Title: Homo sapiens FAM174B (Membrane protein FAM174B)

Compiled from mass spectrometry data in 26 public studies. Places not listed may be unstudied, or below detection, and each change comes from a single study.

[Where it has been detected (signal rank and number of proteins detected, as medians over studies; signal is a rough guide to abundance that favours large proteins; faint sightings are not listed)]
- OVCAR-3 cells | no. 2400 of 7300 (1 study)
- RPMI-8226 cells | no. 2400 of 6200 (2 studies, 1500 to 3200)
- stem cell-derived islets | no. 2100 of 4700 (1 study)
- rectal cancer | no. 2100 of 4000 (1 study)
- OV231 cells | no. 3100 of 7200 (1 study)
- PEO1 cells | no. 3400 of 6300 (1 study)
- kidney endothelial cells | no. 4500 of 8500 (1 study)
- prostate cancer organoids | no. 4100 of 7100 (1 study)
- T47D cells | no. 4300 of 6900 (1 study)
- 2-cell embryo | no. 4100 of 6100 (1 study)
- MCF7 cells | no. 4700 of 7800 (3 studies, 3000 to 5100)
- lung endothelial cells | no. 5100 of 8500 (1 study)
- brain endothelial cells | no. 5200 of 8500 (1 study)
- TT cells | no. 5300 of 8100 (1 study)
- aortic endothelial cells | no. 5500 of 8600 (1 study)

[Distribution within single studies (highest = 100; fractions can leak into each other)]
- prostate cancer cell lines 100, breast cancer cell lines 86, stomach cancer cell lines 75, large intestine cancer cell lines 24, down to upper aerodigestive tract cancer cell lines 13
- HCC70 cells 100, MCF7 cells 67, LCC2 cells 49, HCC1937 cells 48, down to BT-549 cells 14
- HCC1419 cells 100, MCF7 cells 60, BT-20 cells 58, T47D cells 37, down to SUM149PT cells 20

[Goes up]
- term vs second trimester gestation — extracellular vesicles isolated from human amniotic fluid — 4.3× (n=6)
- 10 mM FAC vs untreated — human Huh7 hepatoma cells — 2× (n=4)
- MYLIP knockdown vs non-targeting control — lysosomes isolated by Lyso-IP from human K562 CRISPRi cells (total lysosomal extract) — 1.3× (n=3)
- ATP6V1E1 knockdown vs non-targeting control — lysosomes isolated by Lyso-IP from human K562 CRISPRi cells (total lysosomal extract) — 1.4× (n=3)
- 10 nM R1881 vs ethanol vehicle — human LNCaP cells grown in charcoal-stripped serum medium — 2.7× (n=3)
- co-culture with MDA-MB-231 cells (24 h, Transwell) vs culture alone — human MCF7 breast cancer cells — 1.6× (n=3)
- co-culture with neural progenitor cells vs spheroids alone — human MCF-7 breast cancer cells FACS-sorted from 3D spheroids — 1.5× (n=4)
- DOT1L inhibitor plus EZH2 inhibitor vs DMSO — human OCI-Ly18 diffuse large B cell lymphoma cells — quantified only in Combination (n=4)
- etoposide-resistant WERI-ETOR vs parental WERI-RB1 — human WERI-RB1 retinoblastoma cells — 1.9× (n=5)

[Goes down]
- nsp15 H235A EndoU mutant vs wild-type SARS-CoV-2 (72 h) — human stem cell-derived lung alveolar type II epithelial cells — 2.5× (n=3)
- neoplastic parenchyma vs histologically healthy acinar parenchyma — microdissected parenchymal regions of pancreas from pancreatic ductal adenocarcinoma patients — 5.5× (n=9)
- 10 mM FAC with copper vs 10 mM FAC alone — human Huh7 hepatoma cells — 1.6× (n=4)
- squamous cell carcinoma vs adenocarcinoma — early-stage non-small cell lung cancer tumours — 1.5× (n=32)
- long-term estrogen-deprived (LTED) vs parental, both serum-starved and unstimulated — human MCF7 breast cancer cells — 2.2× (n=3)
- 12 h after enzymatic dissociation vs undissociated monolayer — human induced pluripotent stem cell-derived retinal pigment epithelium monolayers — 1.3× (n=3)
- 48 h after enzymatic dissociation vs undissociated monolayer — human induced pluripotent stem cell-derived retinal pigment epithelium monolayers — 1.7× (n=3)